Title: Vitis vinifera VIT_03s0038g02130 (Uncharacterized protein) [F6I111]

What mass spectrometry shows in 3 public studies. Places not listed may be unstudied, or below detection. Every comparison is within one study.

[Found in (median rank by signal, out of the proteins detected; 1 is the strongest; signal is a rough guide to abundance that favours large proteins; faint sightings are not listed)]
  leaf petiole (Vitis vinifera with Grapevine red blotch virus) | no. 770 of 4000 (1 study)
  leaf petiole | no. 850 of 3900 (1 study)
  leaf | no. 800 of 2300 (1 study)
  berry skin (Vitis vinifera with Vitis labrusca) | no. 560 of 820 (1 study)
  leaf (Vitis vinifera with Grapevine red blotch virus) | no. 1000 of 2400 (1 study)
  young leaf (Vitis vinifera with Grapevine red blotch virus) | no. 1200 of 2400 (1 study)
  young leaf | no. 1300 of 2400 (1 study)

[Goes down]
  berry mesocarp of Niagara Rosada grapevine; veraison vs pre-veraison: 3.4x (n=3)
  berry mesocarp of Niagara Rosada grapevine; post-veraison vs pre-veraison: 3.7x (n=3)